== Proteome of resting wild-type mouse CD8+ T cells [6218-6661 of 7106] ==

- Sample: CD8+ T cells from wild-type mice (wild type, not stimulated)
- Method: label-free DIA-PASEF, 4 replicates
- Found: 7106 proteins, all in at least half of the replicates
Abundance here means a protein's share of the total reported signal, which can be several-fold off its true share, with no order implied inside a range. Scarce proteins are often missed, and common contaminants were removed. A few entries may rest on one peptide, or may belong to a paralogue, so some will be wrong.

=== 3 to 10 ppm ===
- 0610012G03Rik
- Abcg1
- Abhd13
- Abl1
- Abl2
- Abtb3
- Acta1
- Acyp2
- Adprm
- Aen
- Aff4
- Afg1l
- Agl
- Akr1b7
- Akt1s1
- Aldh5a1
- Als2
- Anapc11
- Anapc16
- Ankrd27
- Ankrd50
- Ankrd52
- Ap4m1
- Ap4s1
- Apoe
- Aqp3
- Ar
- Arap2
- Arel1
- Arfgap3
- Arhgap12
- Arid5b
- Armc7
- Asf1b
- Atrip
- Atxn7l3
- B4gat1
- Bad
- Bahd1
- Baiap2
- Batf
- Bbip1
- Bcl2l1
- Bcl3
- Bcl9
- Bcor
- Bdp1
- Bend3
- Bin3
- Bloc1s2
- Bltp1
- Bnip2
- Bnip3l
- Bod1
- Braf
- Brca2
- Brwd1
- Btbd1
- Btd
- C4b
- Camsap1
- Camsap2
- Cant1
- Capn15
- Cbx7
- Ccdc15
- Ccdc167
- Ccdc82
- Ccndbp1
- Cdadc1
- Cdc42bpg
- Cenpk
- Cenps
- Cep131
- Cep44
- Cep57l1
- Cep68
- Cep76
- Cep78
- Chchd1
- Chchd4
- Clk4
- Clu
- Cmip
- Cmtr2
- Cnep1r1
- Coa8
- Col4a1
- Col4a3
- Col6a2
- Cop1
- Cox10
- Cpap
- Cpped1
- Crat
- Crcp
- Crlf2
- Cryzl2
- Csnk1e
- Ctbs
- Cyb5d2
- D17h6s53e
- Dag1
- Daglb
- Dcaf10
- Dcp2
- Def8
- Dnph1
- Dop1a
- Dot1l
- Dtx1
- Dus2
- Dynlt5
- E2f3
- Edem3
- Eef1akmt4
- Ehbp1l1
- Eif2ak4
- Elof1
- Entpd6
- Epg5
- Ercc5
- Ercc6l
- Ercc8
- Erf
- Fam117a
- Fam118a
- Fastkd5
- Fbxl18
- Fbxl3
- Fbxo11
- Fbxo45
- Fbxo46
- Fem1aa
- Fem1b
- Ferry3
- Flcn
- Foxn3
- Fscn1
- Fuca2
- Fut8
- Fv1
- G6pc3
- Garre1
- Gatc
- Gbp2b
- Gcat
- Gemin7
- Gfi1
- Ggnbp2
- Gins3
- Glcci1
- Gm55359
- Gngt2
- Gnptg
- Golga1
- Golim4
- Gpank1
- Gpat4
- Gpbp1
- Gpr171
- Gpr89
- Gtf3a
- Gtpbp8
- Gykl1
- H2-T24
- Hbp1
- Heatr5a
- Hemgn
- Herpud2
- Hhatl
- Hmbox1
- Homer1
- Hps1
- Hras
- Hycc1
- Hyls1
- Ice1
- Ice2
- Icmt
- Icos
- Ifi208
- Ifitm2
- Ifitm3
- Ifna7/Ifna6/Ifna11
- Igfbp4
- Ikzf5
- Il18r1
- Il21r
- Il4r
- Iqsec1
- Itfg1
- Itpkc
- Itpripl1
- Jade3
- Jak2
- Jarid2
- Katnb1
- Kcnn4
- Kdelr1
- Kdm4a
- Kif1c
- Klf16
- Klhl26
- Kmt5b
- Kxd1
- Lad1
- Lbh
- Ldb3
- Leprot
- Lgals3
- Lin9
- Llgl2
- Lrrc42
- Lsm1
- Ly6d
- Map3k1
- Mast4
- Mbip
- Mbnl3
- Mctp2
- Med26
- Mettl21A
- Mettl5
- Mfge8
- Mfsd8
- Mgmt
- Mindy1
- Minpp1
- Mllt10
- Mns1
- Mospd3
- Mrpl52
- Msrb1
- Mterf1b/Mterf1a
- Mterf3
- Mterf4
- Mtg2
- Mthfsd
- N4bp1
- Ncaph2
- Ncf4
- Ncoa7
- Nfxl1
- Ngrn
- Nid1
- Nlk
- Nprl3
- Nr2c1
- Nsd2
- Nsg2
- Ogfod2
- Orc1
- Otud5
- Otud7b
- P01644, Ig kappa chain V-V region HP R16.7
- P18528, Ig heavy chain V region 6.96
- Pacs2
- Pak3
- Pak4
- Parvb
- Pcgf1
- Pcgf5
- Pdcd1
- Pex1
- Pex10
- Pgap1
- Pgk2
- Pheta2
- Phf21a
- Phospho2
- Phyh
- Pign
- Pla2g12a
- Plekhg2
- Plekhm1
- Pnpla7
- Poglut2
- Polk
- Polrmt
- Pomp
- Pomt1
- Pot1b
- Ppcdc
- Ppp1r13b
- Ppp1r35
- Prepl
- Prkra
- Proser1
- Prr14l
- Prx
- Pstk
- Ptgs1
- Pvr
- Pygm
- Q149G0, UPF0561 protein C2orf68 homolog
- Q91WD4, UPF0415 protein C7orf25 homolog
- Rabac1
- Rad51d
- Ralgapa1
- Rbl1
- Rcan3
- Rest
- Retreg2
- Rexo1
- Rgl2
- Rlf
- Rmi1
- Rmi2
- Rnf138
- Rnf34
- Rrm2b
- Rtel1
- Rufy3
- S1pr1
- S1pr4
- Sacs
- Samsn1
- Sbno2
- Scin
- Sclt1
- Scrn3
- Sema4c
- Senp8
- Sepsecs
- Sergef
- Serinc1
- Serpina3k
- Sfmbt1
- Sh3bp5
- Sipa1l1
- Slc20a1
- Slc25a23
- Slc25a30
- Slc25a45
- Slc30a9
- Slc35b1
- Slc38a10
- Slc38a2
- Slc39a10
- Slc39a6
- Slc4a7
- Slc9a6
- Slx4
- Slx4ip
- Smarca1
- Smdt1
- Smurf2
- Snapc1
- Snapc2
- Snapc3
- St8sia1
- Stx11
- Stx17
- Sufu
- Szt2
- Tacc2
- Tagap
- Taok2
- Tbc1d25
- Tent2
- Tgif2
- Thap4
- Tmem115
- Tmem131l
- Tmem143
- Tmem179b
- Tmem258
- Tmem38b
- Tmem39b
- Tmem41a
- Tmod4
- Tnip2
- Tnrc6a
- Tns1
- Topors
- Tor2a
- Tpk1
- Tpmt
- Tprkb
- Tprn
- Trdmt1
- Trim26
- Trim5
- Trip13
- Trub2
- Tspan13
- Tspan6
- Ttc13
- Ttc32
- Tti1
- Ttl
- Twnk
- Txnrd3
- Ube2j2
- Ube2q2
- Ube3d
- Ubn2
- Ubxn8
- Ulk3
- Upf3a
- Urgcp
- Usp11
- Usp22
- Usp45
- Vhl
- Vps13b
- Wdcp
- Wdr13
- Wdr25
- Wdr7
- Wdr90
- Xiap
- Yaf2
- Zbtb17
- Zbtb20
- Zbtb21
- Zbtb24
- Zbtb38
- Zbtb9
- Zcchc4
- Zdhhc18
- Zfand3
- Zfp1
- Zfp160
- Zfp273
- Zfp275
- Zfp407
- Zfp444
- Zfp597
- Zfp646
- Zfp7
- Zmym1
- Zmym5
- Znf146
- Znf319
- Znf335
- Znf513
- Znf526
- Znf691
- Znhit2
- Znrd2
- Zscan2
- Zswim8